# OsJ_16891 – Beta-hexosaminidase, Oryza sativa [B9FM55]

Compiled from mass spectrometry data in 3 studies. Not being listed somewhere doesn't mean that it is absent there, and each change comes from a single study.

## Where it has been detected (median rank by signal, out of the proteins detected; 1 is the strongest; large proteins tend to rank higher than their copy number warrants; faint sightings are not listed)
- leaf	#1200 of 7800 (3 studies, 990 to 5600)
- seed	#1800 of 6000 (1 study)

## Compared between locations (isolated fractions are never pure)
- Oryza sativa | seed vs leaf | 1.8x lower (n=3)